== Rhodotorula toruloides Uncharacterized protein (RHTO_05757) ==

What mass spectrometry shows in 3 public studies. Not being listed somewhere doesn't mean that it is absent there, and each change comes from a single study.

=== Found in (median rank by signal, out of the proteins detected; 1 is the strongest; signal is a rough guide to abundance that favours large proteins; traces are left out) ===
  cultured cells; no. 1500 of 2800 (3 studies, 680 to 1700)

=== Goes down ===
  Rhodotorula toruloides cells grown on xylose in batch bioreactors; 120 h stationary phase vs 48 h exponential phase: 1.8x (n=3)
  Rhodotorula toruloides cells grown on xylose in batch bioreactors; 168 h late stationary phase vs 48 h exponential phase: 1.7x (n=3)